## DPP3 (Dipeptidyl peptidase 3) in Macaca mulatta

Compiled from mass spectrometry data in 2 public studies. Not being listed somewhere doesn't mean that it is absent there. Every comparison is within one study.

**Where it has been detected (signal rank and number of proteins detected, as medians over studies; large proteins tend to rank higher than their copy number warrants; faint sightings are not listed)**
- seminal plasma	no. 380 of 1600 (1 study)
- pancreas	no. 700 of 5300 (1 study)
- stomach	no. 790 of 6600 (1 study)
- spleen	no. 800 of 6400 (1 study)
- duodenum	no. 1200 of 5900 (1 study)
- thymus	no. 1300 of 6800 (1 study)
- kidney	no. 1200 of 5900 (1 study)
- liver	no. 1300 of 4900 (1 study)
- hypothalamus	no. 1500 of 6100 (1 study)
- thyroid gland	no. 1400 of 5000 (1 study)
- hippocampus	no. 1500 of 5800 (1 study)
- lung	no. 1800 of 6200 (1 study)
- ileocecum	no. 1700 of 5300 (1 study)
- skin of back	no. 1800 of 5300 (1 study)
- fallopian tube	no. 2000 of 6400 (1 study)
- femoral vein	no. 1500 of 3300 (1 study)
- supramarginal gyrus	no. 2100 of 6200 (1 study)
- femoral artery	no. 1600 of 3500 (1 study)
- carotid artery	no. 1900 of 4500 (1 study)
- pituitary gland	no. 2700 of 7200 (1 study)
- ovary	no. 2100 of 4400 (1 study)
- facial skin	no. 1900 of 3400 (1 study)
- superior temporal gyrus	no. 2700 of 6000 (1 study)
- uterus	no. 2500 of 4800 (1 study)